# PF3D7_1317800, 40S ribosomal protein S19, Plasmodium falciparum

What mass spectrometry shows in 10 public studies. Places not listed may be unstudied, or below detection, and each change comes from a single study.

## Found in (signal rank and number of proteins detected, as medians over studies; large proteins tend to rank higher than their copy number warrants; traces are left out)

• cultured cells  #78 of 3500 (3 studies, 59 to 210)
• asexual blood stage (Plasmodium falciparum with Homo sapiens)  #250 of 5900 (1 study)
• gametocytes  #600 of 4300 (1 study)
• stage V gametocytes  #490 of 2300 (1 study)
• cultured cells (Plasmodium falciparum with Homo sapiens)  #970 of 2500 (1 study)

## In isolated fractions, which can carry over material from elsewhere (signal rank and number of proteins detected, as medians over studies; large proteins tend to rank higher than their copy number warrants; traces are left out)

• gametocytes, 35-45% sucrose fraction  #450 of 1700 (1 study)

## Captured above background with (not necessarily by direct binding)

• PF3D7_1225200-GFP pull-down vs control beads, in GFP-trap pull-downs from nuclear extract of mixed-stage asexual Plasmodium falciparum 3D7 parasites: 2.7× (n=4)
• PF3D7_1451200-GFP pull-down vs control beads, in GFP-trap pull-downs from nuclear extract of mixed-stage asexual Plasmodium falciparum 3D7 parasites: 2× (n=4)
• probe 1590 pull-down vs DMSO control, in probe pull-downs from saponin-freed Plasmodium falciparum 3D7 blood-stage parasites: quantified only in probe 1590 (n=3)
• probe 1591 pull-down vs DMSO control, in probe pull-downs from saponin-freed Plasmodium falciparum 3D7 blood-stage parasites: quantified only in probe 1591 (n=3)
• GEXP15-HA-GFP IP vs parental strain IP, in anti-GFP immunoprecipitates from soluble extracts of Plasmodium falciparum 3D7 late trophozoites and schizonts: 2.8× (n=3)